Plasmodium falciparum PF3D7_0603500 (Cation/H+ antiporter)

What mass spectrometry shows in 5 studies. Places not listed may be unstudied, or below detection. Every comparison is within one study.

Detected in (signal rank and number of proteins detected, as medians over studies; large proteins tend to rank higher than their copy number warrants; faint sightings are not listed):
- cultured cells (Plasmodium falciparum with Homo sapiens) — rank 1100 of 2500 (1 study)
- cultured cells — rank 1500 of 3800 (2 studies, 1400 to 1600)
- stage V gametocytes — rank 1400 of 2300 (1 study)
- asexual blood stage (Plasmodium falciparum with Homo sapiens) — rank 3200 of 5900 (1 study)
- gametocytes — rank 3000 of 4700 (1 study)